**Rattus norvegicus Spire-type actin nucleation factor 1 (Spire1) [A0A0G2JZR0]**

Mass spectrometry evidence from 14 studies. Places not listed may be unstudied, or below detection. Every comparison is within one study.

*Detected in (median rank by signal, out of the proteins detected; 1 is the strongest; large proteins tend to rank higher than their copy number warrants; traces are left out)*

  cerebellar white matter: rank 2000 of 4900 (1 study)
  cerebellum molecular layer: rank 2000 of 5100 (1 study)
  INS-1E cells: rank 2900 of 10000 (1 study)
  hippocampus: rank 3000 of 6800 (4 studies, 2300 to 3600)
  medial prefrontal cortex: rank 2700 of 4500 (1 study)
  medial amygdala: rank 3000 of 4500 (1 study)
  nucleus accumbens: rank 3500 of 5900 (2 studies, 2600 to 4300)
  frontal cortex: rank 3900 of 6700 (1 study)
  neurointermediate lobe of pituitary: rank 4700 of 7800 (1 study)

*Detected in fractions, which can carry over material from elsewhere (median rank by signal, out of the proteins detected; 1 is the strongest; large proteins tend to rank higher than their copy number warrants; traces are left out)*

  INS-1E cells, cytoplasm: rank 1600 of 6800 (1 study)
  INS-1E cells, nucleus: rank 2100 of 9300 (1 study)

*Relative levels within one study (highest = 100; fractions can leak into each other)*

  fractions of INS-1E cells: cytoplasm 100, nucleus 76, whole 42, membranes 24

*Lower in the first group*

  7-day myotubes vs undifferentiated myoblasts [membrane-enriched fraction of rat L6 myoblast cell line differentiated into myotubes]: 1.6-fold (n=3)

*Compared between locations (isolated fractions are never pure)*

  synaptic vesicle fraction vs synaptosome fraction [Rattus norvegicus brain]: 3.3-fold higher (n=3)
  cytoplasm vs total lysate [Rattus norvegicus INS-1E cells]: 1.9-fold higher (n=3)
  membrane fraction vs total lysate [Rattus norvegicus INS-1E cells]: 2.1-fold lower (n=3)
  nucleus vs total lysate [Rattus norvegicus INS-1E cells]: 1.7-fold higher (n=3)

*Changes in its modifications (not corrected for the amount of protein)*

  S352 phosphorylation (D3ZEX7): hyperosmotic stress vs untreated [differentiated rat L6 myotubes]: 1.6-fold lower (n=3)
  S671 phosphorylation (D3ZEX7): myocardial hypertrophy and fibrosis model vs control [rat cardiac cells in an in vitro model of myocardial hypertrophy and fibrosis]: 2.3-fold lower (n=3)
  S671 phosphorylation (D3ZEX7): DNP vs untreated [differentiated rat L6 myotubes]: 3.9-fold lower (n=4)
  S671 phosphorylation (D3ZEX7): aripiprazole vs untreated [differentiated rat L6 myotubes]: 2.2-fold lower (n=4)